**XELAEV_18018359mg (Treslin N-terminal domain-containing protein), Xenopus laevis**

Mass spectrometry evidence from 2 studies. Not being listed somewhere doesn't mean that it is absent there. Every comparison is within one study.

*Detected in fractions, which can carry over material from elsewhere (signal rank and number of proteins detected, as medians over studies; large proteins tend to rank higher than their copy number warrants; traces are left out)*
- egg extract, chromatin  #96 of 460 (1 study)

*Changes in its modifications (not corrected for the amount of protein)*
- S912 phosphorylation (A0A974DE32): Gwl depletion vs control antibody, at germinal vesicle breakdown — progesterone-matured Xenopus laevis oocytes injected with HA-TRIM21 mRNA — 18x lower (n=5)
- S976 phosphorylation (A0A974DE32): Gwl depletion vs control antibody, at germinal vesicle breakdown — progesterone-matured Xenopus laevis oocytes injected with HA-TRIM21 mRNA — 6.2x higher (n=5)
- T1397 phosphorylation (A0A974DE32): Gwl depletion vs control antibody, 4 h after germinal vesicle breakdown — progesterone-matured Xenopus laevis oocytes injected with HA-TRIM21 mRNA — 11x higher (n=5)